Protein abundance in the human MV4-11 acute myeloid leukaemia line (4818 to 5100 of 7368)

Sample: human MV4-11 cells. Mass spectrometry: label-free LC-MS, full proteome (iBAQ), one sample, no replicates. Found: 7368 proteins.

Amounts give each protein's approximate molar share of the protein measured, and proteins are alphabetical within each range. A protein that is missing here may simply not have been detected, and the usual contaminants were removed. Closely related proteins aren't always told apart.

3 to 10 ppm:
Gene name	Protein id	Protein name
AAGAB	Q6PD74	Alpha- and gamma-adaptin-binding protein p34
AASS	Q9UDR5	Alpha-aminoadipic semialdehyde synthase, mitochondrial
ABL1	P00519	Tyrosine-protein kinase ABL1
ABRAXAS1	Q6UWZ7	BRCA1-A complex subunit Abraxas 1
ACACB	O00763	Acetyl-CoA carboxylase 2
ACOT1/ACOT2	Q86TX2	Acyl-coenzyme A thioesterase 1
ACOX3	O15254	Peroxisomal acyl-coenzyme A oxidase 3
ADA2	Q9NZK5	Adenosine deaminase 2
AEBP2	Q6ZN18	Zinc finger protein AEBP2
AMDHD2	Q9Y303	N-acetylglucosamine-6-phosphate deacetylase
ANKRD10	Q9NXR5	Ankyrin repeat domain-containing protein 10
ANXA3	P12429	Annexin A3
AP4M1	O00189	AP-4 complex subunit mu-1
APLP2	Q06481	Amyloid beta precursor like protein 2
ARHGAP9	Q9BRR9	Rho GTPase-activating protein 9
ARHGEF10L	Q9HCE6	Rho guanine nucleotide exchange factor 10-like protein
ARID4A	P29374	AT-rich interactive domain-containing protein 4A
ARNT	P27540	Aryl hydrocarbon receptor nuclear translocator
ATAD3B	Q5T9A4	ATPase family AAA domain-containing protein 3B
ATF7IP	Q6VMQ6	Activating transcription factor 7-interacting protein 1
ATP11B	Q9Y2G3	Phospholipid-transporting ATPase IF
ATP5IF1	Q9UII2	ATPase inhibitor, mitochondrial
ATPSCKMT	Q6P4H8	ATP synthase subunit C lysine N-methyltransferase
BAG4	O95429	BAG family molecular chaperone regulator 4
BCL2L12	Q9HB09	Bcl-2-like protein 12
BDH2	Q9BUT1	Dehydrogenase/reductase SDR family member 6
BMP2K	Q9NSY1	BMP-2-inducible protein kinase
BPTF	Q12830	Nucleosome-remodeling factor subunit BPTF
BRD1	O95696	Bromodomain-containing protein 1
BRMS1	Q9HCU9	Breast cancer metastasis-suppressor 1
BTN2A1	Q7KYR7	Butyrophilin subfamily 2 member A1
C15orf39	Q6ZRI6	Uncharacterized protein C15orf39
C18orf21	Q32NC0	UPF0711 protein C18orf21
C1GALT1C1	Q96EU7	C1GALT1-specific chaperone 1
C2CD2L	O14523	Phospholipid transfer protein C2CD2L
C2orf69	Q8N8R5	Mitochondrial protein C2orf69
C3orf38	Q5JPI3	Uncharacterized protein C3orf38
C5orf24	Q7Z6I8	UPF0461 protein C5orf24
CACTIN	Q8WUQ7	Splicing factor Cactin
CAPN7	Q9Y6W3	Calpain-7
CASC3	O15234	Protein CASC3
CASKIN1	Q8WXD9	Caskin-1
CASP4	P49662	Caspase-4
CASP7	P55210	Caspase-7
CCNA2	P20248	Cyclin-A2
CCNT2	O60583	Cyclin-T2
CCP110	O43303	Centriolar coiled-coil protein of 110 kDa
CDAN1	Q8IWY9	Codanin-1
CDC42EP3	Q9UKI2	Cdc42 effector protein 3
CDK8	P49336	Cyclin-dependent kinase 8
CDT1	Q9H211	DNA replication factor Cdt1
CDYL	Q9Y232	Chromodomain Y-like protein
CEP43	O95684	Centrosomal protein 43
CEP78	Q5JTW2	Centrosomal protein of 78 kDa
CHD1	O14646	Chromodomain-helicase-DNA-binding protein 1
CHKA	P35790	Choline kinase alpha
CHSY1	Q86X52	Chondroitin sulfate synthase 1
CLASRP	Q8N2M8	CLK4-associating serine/arginine rich protein
CLCN3	P51790	H(+)/Cl(-) exchange transporter 3
CMTR1	Q8N1G2	Cap-specific mRNA (nucleoside-2'-O-)-methyltransferase 1
COG2	Q14746	Conserved oligomeric Golgi complex subunit 2
COQ3	Q9NZJ6	Ubiquinone biosynthesis O-methyltransferase, mitochondrial
CSTF2T	Q9H0L4	Cleavage stimulation factor subunit 2 tau variant
CTSH	P09668	Pro-cathepsin H
CWC25	Q9NXE8	Pre-mRNA-splicing factor CWC25 homolog
CYLD	Q9NQC7	Ubiquitin carboxyl-terminal hydrolase CYLD
CYTH1	Q15438	Cytohesin-1
D2HGDH	Q8N465	D-2-hydroxyglutarate dehydrogenase, mitochondrial
DAG1	Q14118	Dystroglycan 1
DDAH2	O95865	Putative hydrolase DDAH2
DIS3L	Q8TF46	DIS3-like exonuclease 1
DOCK7	Q96N67	Dedicator of cytokinesis protein 7
DOK1	Q99704	Docking protein 1
DPH7	Q9BTV6	Diphthine methyltransferase
DTWD1	Q8N5C7	tRNA-uridine aminocarboxypropyltransferase 1
DUS1L	Q6P1R4	tRNA-dihydrouridine(16/17) synthase [NAD(P)(+)]-like
EDEM1	Q92611	ER degradation-enhancing alpha-mannosidase-like protein 1
EHHADH	Q08426	Peroxisomal bifunctional enzyme
EHMT2	Q96KQ7	Histone-lysine N-methyltransferase EHMT2
EIF4ENIF1	Q9NRA8	Eukaryotic translation initiation factor 4E transporter
ELF2	Q15723	ETS-related transcription factor Elf-2
ERBIN	Q96RT1	Erbin
FAM76B	Q5HYJ3	Protein FAM76B
FAM98C	Q17RN3	Protein FAM98C
FASTKD2	Q9NYY8	FAST kinase domain-containing protein 2, mitochondrial
FBXL12	Q9NXK8	F-box/LRR-repeat protein 12
FBXL18	Q96ME1	F-box/LRR-repeat protein 18
FBXL19	Q6PCT2	F-box/LRR-repeat protein 19
FBXO38	Q6PIJ6	F-box only protein 38
FCHSD1	Q86WN1	F-BAR and double SH3 domains protein 1
FLCN	Q8NFG4	Folliculin
FOXP2	O15409	Forkhead box protein P2
FRMD8	Q9BZ67	FERM domain-containing protein 8
FTSJ1	Q9UET6	tRNA (cytidine(32)/guanosine(34)-2'-O)-methyltransferase
GABPB2	Q8TAK5	GA-binding protein subunit beta-2
GCC1	Q96CN9	GRIP and coiled-coil domain-containing protein 1
GCLC	P48506	Glutamate--cysteine ligase catalytic subunit
GDAP2	Q9NXN4	Ganglioside-induced differentiation-associated protein 2
GEMIN2	O14893	Gem-associated protein 2
GLB1L2	Q8IW92	Beta-galactosidase-1-like protein 2
GOPC	Q9HD26	Golgi-associated PDZ and coiled-coil motif-containing protein
GORASP1	Q9BQQ3	Golgi reassembly-stacking protein 1
GTSF1	Q8WW33	Gametocyte-specific factor 1
HAGHL	Q6PII5	Hydroxyacylglutathione hydrolase-like protein
HDAC10	Q969S8	Polyamine deacetylase HDAC10
HEATR6	Q6AI08	HEAT repeat-containing protein 6
HIP1R	O75146	Huntingtin-interacting protein 1-related protein
HMBOX1	Q6NT76	Homeobox-containing protein 1
HMGN2	P05204	Non-histone chromosomal protein HMG-17
HSD17B7	P56937	3-keto-steroid reductase/17-beta-hydroxysteroid dehydrogenase 7
IGFBP2	P18065	Insulin-like growth factor-binding protein 2
INTS14	Q96SY0	Integrator complex subunit 14
IQCB1	Q15051	IQ calmodulin-binding motif-containing protein 1
ISG20L2	Q9H9L3	Interferon-stimulated 20 kDa exonuclease-like 2
ITFG2	Q969R8	KICSTOR complex protein ITFG2
ITGB1BP1	O14713	Integrin beta-1-binding protein 1
IVNS1ABP	Q9Y6Y0	Influenza virus NS1A-binding protein
JOSD2	Q8TAC2	Josephin-2
KDM1B	Q8NB78	Lysine-specific histone demethylase 2
KDM3A	Q9Y4C1	Lysine-specific demethylase 3A
KIF13B	Q9NQT8	Kinesin-like protein KIF13B
KNSTRN	Q9Y448	Small kinetochore-associated protein
MBTD1	Q05BQ5	MBT domain-containing protein 1
MEIS1/MEIS2	O00470	Homeobox protein Meis1
METAP2	P50579	Methionine aminopeptidase 2
MICALL1	Q8N3F8	MICAL-like protein 1
MKLN1	Q9UL63	Muskelin
MKRN2	Q9H000	E3 ubiquitin-protein ligase makorin-2
MNT	Q99583	Max-binding protein MNT
MOB2	Q70IA6	MOB kinase activator 2
MOSPD3	O75425	Motile sperm domain-containing protein 3
MPV17L2	Q567V2	Mpv17-like protein 2
MRTFA	Q969V6	Myocardin-related transcription factor A
MTMR10	Q9NXD2	Myotubularin-related protein 10
MTMR2	Q13614	Phosphatidylinositol-3,5-bisphosphate 3-phosphatase MTMR2
MYB	P10242	Transcriptional activator Myb
MYL6B	P14649	Myosin light chain 6B
MYO1B	O43795	Unconventional myosin-Ib
NARF	Q9UHQ1	Nuclear prelamin A recognition factor
NAT1	P18440	Arylamine N-acetyltransferase 1
NBEAL2	Q6ZNJ1	Neurobeachin-like protein 2
NCAPG2	Q86XI2	Condensin-2 complex subunit G2
NCKIPSD	Q9NZQ3	NCK-interacting protein with SH3 domain
NCOA7	Q8NI08	Nuclear receptor coactivator 7
NDUFAB1	O14561	Acyl carrier protein, mitochondrial
NFKBIA	P25963	NF-kappa-B inhibitor alpha
NFKBIB	Q15653	NF-kappa-B inhibitor beta
NFX1	Q12986	Transcriptional repressor NF-X1
NFXL1	Q6ZNB6	NF-X1-type zinc finger protein NFXL1
NKAP/NKAPL	Q8N5F7	NF-kappa-B-activating protein
NMNAT1	Q9HAN9	Nicotinamide/nicotinic acid mononucleotide adenylyltransferase 1
NOL11	Q9H8H0	Nucleolar protein 11
NOMO1	Q15155	BOS complex subunit NOMO1
NSUN4	Q96CB9	5-cytosine rRNA methyltransferase NSUN4
NT5DC3	Q86UY8	5'-nucleotidase domain-containing protein 3
NUDT6	P53370	Nucleoside diphosphate-linked moiety X motif 6
NXN	Q6DKJ4	Nucleoredoxin
OCRL	Q01968	Inositol polyphosphate 5-phosphatase OCRL
ORC5	O43913	Origin recognition complex subunit 5
OSBPL9	Q96SU4	Oxysterol-binding protein-related protein 9
P2RX1	P51575	P2X purinoceptor 1
P2RX7	Q99572	P2X purinoceptor 7
PACS1	Q6VY07	Phosphofurin acidic cluster sorting protein 1
PAGR1	Q9BTK6	PAXIP1-associated glutamate-rich protein 1
PARG	Q86W56	Poly(ADP-ribose) glycohydrolase
PARS2	Q7L3T8	Probable proline--tRNA ligase, mitochondrial
PDCD7	Q8N8D1	Programmed cell death protein 7
PDCL	Q13371	Phosducin-like protein
PDE3B	Q13370	cGMP-inhibited 3',5'-cyclic phosphodiesterase 3B
PEX3	P56589	Peroxisomal biogenesis factor 3
PGGHG	Q32M88	Protein-glucosylgalactosylhydroxylysine glucosidase
PHC3	Q8NDX5	Polyhomeotic-like protein 3
PHKA2	P46019	Phosphorylase b kinase regulatory subunit alpha, liver isoform
PIK3CB	P42338	Phosphatidylinositol 4,5-bisphosphate 3-kinase catalytic subunit beta isoform
PLCXD3	Q63HM9	PI-PLC X domain-containing protein 3
PNPLA8	Q9NP80	Calcium-independent phospholipase A2-gamma
POLG2	Q9UHN1	DNA polymerase subunit gamma-2
POLR3D	P05423	DNA-directed RNA polymerase III subunit RPC4
PPM1L	Q5SGD2	Protein phosphatase 1L
PPP1R35	Q8TAP8	Protein phosphatase 1 regulatory subunit 35
PPP2R2D	Q66LE6	Serine/threonine-protein phosphatase 2A 55 kDa regulatory subunit B delta isoform
PPP4R3B	Q5MIZ7	Serine/threonine-protein phosphatase 4 regulatory subunit 3B
PPTC7	Q8NI37	Protein phosphatase PTC7 homolog
PRC1	O43663	Protein regulator of cytokinesis 1
PRUNE1	Q86TP1	Exopolyphosphatase PRUNE1
PTOV1	Q86YD1	Prostate tumor-overexpressed gene 1 protein
PTPMT1	Q8WUK0	Phosphatidylglycerophosphatase and protein-tyrosine phosphatase 1
PWP2	Q15269	Periodic tryptophan protein 2 homolog
PWWP3A	Q2TAK8	PWWP domain-containing DNA repair factor 3A
PYGO2	Q9BRQ0	Pygopus homolog 2
PYROXD1	Q8WU10	Pyridine nucleotide-disulfide oxidoreductase domain-containing protein 1
QRSL1	Q9H0R6	Glutamyl-tRNA(Gln) amidotransferase subunit A, mitochondrial
QSOX1	O00391	Sulfhydryl oxidase 1
RAB22A	Q9UL26	Ras-related protein Rab-22A
RAB28	P51157	Ras-related protein Rab-28
RAMAC	Q9BTL3	RNA guanine-N7 methyltransferase activating subunit
RAP1GAP2	Q684P5	Rap1 GTPase-activating protein 2
RBFA	Q8N0V3	Putative ribosome-binding factor A, mitochondrial
RBL1	P28749	Retinoblastoma-like protein 1
RBM6	P78332	RNA-binding protein 6
RBMS1	P29558	RNA-binding motif, single-stranded-interacting protein 1
RHOF	Q9HBH0	Rho-related GTP-binding protein RhoF
RNASEL	Q05823	2-5A-dependent ribonuclease
RNF123	Q5XPI4	E3 ubiquitin-protein ligase RNF123
RNF220	Q5VTB9	E3 ubiquitin-protein ligase RNF220
ROGDI	Q9GZN7	Protein rogdi homolog
RPAP2	Q8IXW5	Putative RNA polymerase II subunit B1 CTD phosphatase RPAP2
RPP21	Q9H633	Ribonuclease P protein subunit p21
SEC14L1	Q92503	SEC14-like protein 1
SENP1	Q9P0U3	Sentrin-specific protease 1
SEPTIN5	Q99719	Septin-5
SGF29	Q96ES7	SAGA-associated factor 29
SHCBP1	Q8NEM2	SHC SH2 domain-binding protein 1
SHTN1	A0MZ66	Shootin-1
SIRT1	Q96EB6	NAD-dependent protein deacetylase sirtuin-1
SLC12A9	Q9BXP2	Solute carrier family 12 member 9
SLC27A3	Q5K4L6	Long-chain fatty acid transport protein 3
SLC39A10	Q9ULF5	Zinc transporter ZIP10
SLC41A3	Q96GZ6	Solute carrier family 41 member 3
SLX9	Q9NSI2	Ribosome biogenesis protein SLX9 homolog
SMAD3	P84022	Mothers against decapentaplegic homolog 3
SMARCAD1	Q9H4L7	SWI/SNF-related matrix-associated actin-dependent regulator of chromatin subfamily A containing DEAD/H box 1
SMC5	Q8IY18	Structural maintenance of chromosomes protein 5
SMC6	Q96SB8	Structural maintenance of chromosomes protein 6
SMG1	Q96Q15	Serine/threonine-protein kinase SMG1
SMG8	Q8ND04	Nonsense-mediated mRNA decay factor SMG8
SNTB2	Q13425	Beta-2-syntrophin
SNX33	Q8WV41	Sorting nexin-33
SPATS2L	Q9NUQ6	SPATS2-like protein
SRBD1	Q8N5C6	S1 RNA-binding domain-containing protein 1
SRD5A3	Q9H8P0	Polyprenal reductase
STAG1	Q8WVM7	Cohesin subunit SA-1
STAMBPL1	Q96FJ0	AMSH-like protease
STX17	P56962	Syntaxin-17
SYNRG	Q9UMZ2	Synergin gamma
TACC3	Q9Y6A5	Transforming acidic coiled-coil-containing protein 3
TANGO2	Q6ICL3	Transport and Golgi organization protein 2 homolog
TANK	Q92844	TRAF family member-associated NF-kappa-B activator
TAOK2	Q9UL54	Serine/threonine-protein kinase TAO2
TAPBPL	Q9BX59	Tapasin-related protein
TDRD7	Q8NHU6	Tudor domain-containing protein 7
TENT2	Q6PIY7	Poly(A) RNA polymerase GLD2
THAP11	Q96EK4	THAP domain-containing protein 11
TMEM177	Q53S58	Transmembrane protein 177
TMEM223	A0PJW6	Transmembrane protein 223
TMF1	P82094	TATA element modulatory factor
TNRC6B	Q9UPQ9	Trinucleotide repeat-containing gene 6B protein
TOP3B	O95985	DNA topoisomerase 3-beta-1
TOR4A	Q9NXH8	Torsin-4A
TRMU	O75648	Mitochondrial tRNA-specific 2-thiouridylase 1
TSEN2	Q8NCE0	tRNA-splicing endonuclease subunit Sen2
TTF1	Q15361	Transcription termination factor 1
TUBB4A	P04350	Tubulin beta-4A chain
TUSC3	Q13454	Dolichyl-diphosphooligosaccharide--protein glycosyltransferase subunit TUSC3
TYK2	P29597	Non-receptor tyrosine-protein kinase TYK2
UBE2F	Q969M7	NEDD8-conjugating enzyme UBE2F
UBL7	Q96S82	Ubiquitin-like protein 7
UBN1	Q9NPG3	Ubinuclein-1
UNC93B1	Q9H1C4	Protein unc-93 homolog B1
UQCC6	Q69YU5	Ubiquinol-cytochrome c reductase complex assembly factor 6
USF1	P22415	Upstream stimulatory factor 1
USP16	Q9Y5T5	Ubiquitin carboxyl-terminal hydrolase 16
UTP14A	Q9BVJ6	U3 small nucleolar RNA-associated protein 14 homolog A
UTP4	Q969X6	U3 small nucleolar RNA-associated protein 4 homolog
VEZF1	Q14119	Vascular endothelial zinc finger 1
VPS35L	Q7Z3J2	VPS35 endosomal protein-sorting factor-like
WDCP	Q9H6R7	WD repeat and coiled-coil-containing protein
WDR59	Q6PJI9	GATOR2 complex protein WDR59
WDR6	Q9NNW5	tRNA (34-2'-O)-methyltransferase regulator WDR6
WDR73	Q6P4I2	Integrator complex assembly factor WDR73
YAP1	P46937	Transcriptional coactivator YAP1
YDJC	A8MPS7	Carbohydrate deacetylase
ZBTB11	O95625	Zinc finger and BTB domain-containing protein 11
ZDHHC3	F8W6M3	Palmitoyltransferase
ZFC3H1	O60293	Zinc finger C3H1 domain-containing protein
ZFYVE19	Q96K21	Abscission/NoCut checkpoint regulator
ZKSCAN1	P17029	Zinc finger protein with KRAB and SCAN domains 1
ZMYM4	Q5VZL5	Zinc finger MYM-type protein 4
ZNF146	Q15072	Zinc finger protein OZF
ZNF687	Q8N1G0	Zinc finger protein 687
ZNF76	P36508	Zinc finger protein 76
ZNF768	Q9H5H4	Zinc finger protein 768
ZNHIT3	Q15649	Zinc finger HIT domain-containing protein 3